## Proteome of mouse muscle satellite cells activated in vivo 3 days after barium chloride injury (1 to 223 of 2687)

Satellite cells are the resident stem cells of skeletal muscle: they stay quiescent in healthy muscle and become activated, proliferate and differentiate to rebuild damaged fibres. Hindlimb muscles of Pax7-nGFP mice, whose satellite cells carry a nuclear GFP reporter, were injured with barium chloride, which kills myofibres and triggers regeneration. Three days later the GFP-positive activated satellite cells were purified by fluorescence-activated cell sorting and analysed by label-free mass spectrometry.

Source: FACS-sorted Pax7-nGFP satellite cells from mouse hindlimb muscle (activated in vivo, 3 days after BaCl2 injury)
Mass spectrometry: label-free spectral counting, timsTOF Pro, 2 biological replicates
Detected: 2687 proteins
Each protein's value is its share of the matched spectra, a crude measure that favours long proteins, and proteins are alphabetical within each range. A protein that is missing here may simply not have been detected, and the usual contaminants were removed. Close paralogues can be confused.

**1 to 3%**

| Gene name | Accession |
| --- | --- |
| Vim | P20152 |

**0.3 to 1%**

| Gene | Accession |
| --- | --- |
| Actb | P60710 |
| Atp5f1b | P56480 |
| Dync1h1 | Q9JHU4 |
| Eef1a1 | P10126 |
| Eef2 | P58252 |
| Eno1 | P17182 |
| Flna | Q8BTM8 |
| Flnc | Q8VHX6 |
| Gapdh | P16858 |
| Hsp90ab1 | P11499 |
| Hspa8 | P63017 |
| Hspd1 | P63038 |
| Lmna | P48678 |
| Myh9 | Q8VDD5 |
| Pkm | P52480 |
| Plec | Q9QXS1 |
| Tln1 | P26039 |
| Tubb5 | P99024 |

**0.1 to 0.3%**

| Gene | Accession |
| --- | --- |
| Acly | Q91V92 |
| Aco2 | Q99KI0 |
| Actn1 | Q7TPR4 |
| Actn4 | P57780 |
| Ahcy | P50247 |
| Aldoa | P05064 |
| Anxa1 | P10107 |
| Anxa2 | P07356 |
| Anxa6 | P14824 |
| Atic | Q9CWJ9 |
| Atp1a1 | Q8VDN2 |
| Atp2a2 | O55143 |
| Atp5f1a | Q03265 |
| Cad | B2RQC6 |
| Calm1/Calm2/Calm3 | P0DP26 |
| Calr | P14211 |
| Cand1 | Q6ZQ38 |
| Cap1 | P40124 |
| Cct2 | P80314 |
| Cct3 | P80318 |
| Cct4 | P80315 |
| Cct5 | P80316 |
| Cct7 | P80313 |
| Cct8 | P42932 |
| Cfl1 | P18760 |
| Chd4 | Q6PDQ2 |
| Ckap5 | A2AGT5 |
| Cltc | Q68FD5 |
| Cluh | Q5SW19 |
| Cs | Q9CZU6 |
| Cse1l | Q9ERK4 |
| Dars1 | Q922B2 |
| Ddb1 | Q3U1J4 |
| Ddx21 | Q9JIK5 |
| Ddx3x | Q62167 |
| Ddx5 | Q61656 |
| Des | P31001 |
| Dhx15 | O35286 |
| Dhx9 | O70133 |
| Dnmt1 | P13864 |
| Eef1d | P57776 |
| Eef1g | Q9D8N0 |
| Eftud2 | O08810 |
| Eif3a | P23116 |
| Eif3b | Q8JZQ9 |
| Eif4a1 | P60843 |
| Eif4g1 | Q6NZJ6 |
| Eno3 | P21550 |
| Eprs1 | Q8CGC7 |
| Fasn | P19096 |
| Fkbp4 | P30416 |
| Flnb | Q80X90 |
| Fn1 | P11276 |
| Fscn1 | Q61553 |
| G3bp1 | P97855 |
| Gart | Q64737 |
| Gcn1 | E9PVA8 |
| Gdi2 | Q61598 |
| Glud1 | P26443 |
| Gpi | P06745 |
| H2ac4/H2ac6/H2ac7/… | C0HKE1 |
| H2bc7/H2bc14/H2bc3/… | P10853 |
| H4c1 | P62806 |
| Hdlbp | Q8VDJ3 |
| Hmgb1 | P63158 |
| Hnrnpa1 | P49312 |
| Hnrnpa2b1 | O88569 |
| Hnrnpa3 | Q8BG05 |
| Hnrnph1 | O35737 |
| Hnrnpk | P61979 |
| Hnrnpl | Q8R081 |
| Hnrnpm | Q9D0E1 |
| Hnrnpu | Q8VEK3 |
| Hsp90aa1 | P07901 |
| Hsp90b1 | P08113 |
| Hspa4 | Q61316 |
| Hspa5 | P20029 |
| Hspa9 | P38647 |
| Hsph1 | Q61699 |
| Iars1 | Q8BU30 |
| Impdh2 | P24547 |
| Ipo5 | Q8BKC5 |
| Ipo7 | Q9EPL8 |
| Iqgap1 | Q9JKF1 |
| Khsrp | Q3U0V1 |
| Kpna2 | P52293 |
| Kpnb1 | P70168 |
| Ktn1 | Q61595 |
| Lama2 | Q60675 |
| Lamb1 | P02469 |
| Lamc1 | P02468 |
| Lars1 | Q8BMJ2 |
| Ldha | P06151 |
| Lgals1 | P16045 |
| Lmnb1 | P14733 |
| Lrpprc | Q6PB66 |
| Map1b | P14873 |
| Mcm2 | P97310 |
| Mcm3 | P25206 |
| Mcm6 | P97311 |
| Mcm7 | Q61881 |
| Mdh2 | P08249 |
| Mki67 | E9PVX6 |
| Msn | P26041 |
| Mthfd1 | Q922D8 |
| Mybbp1a | Q7TPV4 |
| Myl6 | Q60605 |
| Myof | Q69ZN7 |
| Ncl | P09405 |
| Nes | Q6P5H2 |
| Npm1 | Q61937 |
| Numa1 | E9Q7G0 |
| P4hb | P09103 |
| Pa2g4 | P50580 |
| Pabpc1 | P29341 |
| Pcbp1 | P60335 |
| Pdia3 | P27773 |
| Pfn1 | P62962 |
| Pgam1 | Q9DBJ1 |
| Pgk1 | P09411 |
| Phgdh | Q61753 |
| Ppia | P17742 |
| Ppp2r1a | Q76MZ3 |
| Prep | Q9QUR6 |
| Prmt1 | Q9JIF0 |
| Prpf8 | Q99PV0 |
| Psmd2 | Q8VDM4 |
| Rack1 | P68040 |
| Ranbp2 | Q9ERU9 |
| Rpl3 | P27659 |
| Rpl4 | Q9D8E6 |
| Rpl5 | P47962 |
| Rpl6 | P47911 |
| Rpl7 | P14148 |
| Rpl7a | P12970 |
| Rplp0 | P14869 |
| Rplp2 | P99027 |
| Rps2 | P25444 |
| Rps27a | P62983 |
| Rps3 | P62908 |
| Rps3a | P97351 |
| Rps4x | P62702 |
| Rps6 | P62754 |
| Rps8 | P62242 |
| Rpsa | P14206 |
| Ruvbl2 | Q9WTM5 |
| Serbp1 | Q9CY58 |
| Serpinh1 | P19324 |
| Sf3b1 | Q99NB9 |
| Sf3b3 | Q921M3 |
| Shmt2 | Q9CZN7 |
| Slc25a4 | P48962 |
| Slc25a5 | P51881 |
| Smarca5 | Q91ZW3 |
| Snd1 | Q78PY7 |
| Snrnp200 | Q6P4T2 |
| Sptan1 | P16546 |
| Sptbn1 | Q62261 |
| Stip1 | Q60864 |
| Syncrip | Q7TMK9 |
| Tagln2 | Q9WVA4 |
| Tcp1 | P11983 |
| Tf | Q921I1 |
| Tmpo | Q61033 |
| Top2a | Q01320 |
| Tpi1 | P17751 |
| Tpr | F6ZDS4 |
| Trap1 | Q9CQN1 |
| Uba1 | Q02053 |
| Upf1 | Q9EPU0 |
| Vars1 | Q9Z1Q9 |
| Vcl | Q64727 |
| Vcp | Q01853 |
| Vdac1 | Q60932 |
| Wdr1 | O88342 |
| Ybx1 | P62960 |
| Ywhae | P62259 |
| Ywhaz | P63101 |

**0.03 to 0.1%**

| Gene | Accession |
| --- | --- |
| Aars1 | Q8BGQ7 |
| Actn3 | O88990 |
| C3 | P01027 |
| Copa | Q8CIE6 |
| Csde1 | Q91W50 |
| Eif3c | Q8R1B4 |
| Hnrnpab | Q99020 |
| Hnrnpd | Q60668 |
| Hnrnpf | Q9Z2X1 |
| Kif5b | Q61768 |
| Nedd4 | P46935 |
| Nono | Q99K48 |
| Ppp1ca | P62137 |
| Psat1 | Q99K85 |
| Psmc2 | P46471 |
| Psmd1 | Q3TXS7 |
| Rars1 | Q9D0I9 |
| Rcc2 | Q8BK67 |
| Rpl12 | P35979 |
| Sdha | Q8K2B3 |
| Sfpq | Q8VIJ6 |
| Supt16h | Q920B9 |
| Tpp2 | Q64514 |
| Trim28 | Q62318 |
| Tubb6 | Q922F4 |
| Xpo1 | Q6P5F9 |

The most abundant proteins include the intermediate filaments vimentin, nestin and desmin, typical of myogenic progenitors, along with glycolytic enzymes and nucleolar ribosome-biogenesis factors such as nucleolin, DDX21 and MYBBP1A, consistent with cells that are growing and dividing. Cell-cycle and DNA replication proteins such as cyclin B1, RAD51, condensin subunit NCAPH and thymidylate kinase are detected at lower levels. The values are percentage shares of the total protein signal, estimated from length-normalised spectral counts, so they are relative shares and not absolute amounts.